Aedes aegypti 5573015, eIF-4F 25 kDa subunit

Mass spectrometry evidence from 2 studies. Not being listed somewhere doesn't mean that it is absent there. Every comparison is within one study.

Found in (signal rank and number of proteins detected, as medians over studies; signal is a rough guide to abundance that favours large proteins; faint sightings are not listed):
  embryo (Aedes aegypti with Wolbachia pipientis)  no. 420 of 1000 (1 study)
  midgut  no. 970 of 2900 (1 study)
  testis (Aedes aegypti with Wolbachia pipientis)  no. 1200 of 2400 (1 study)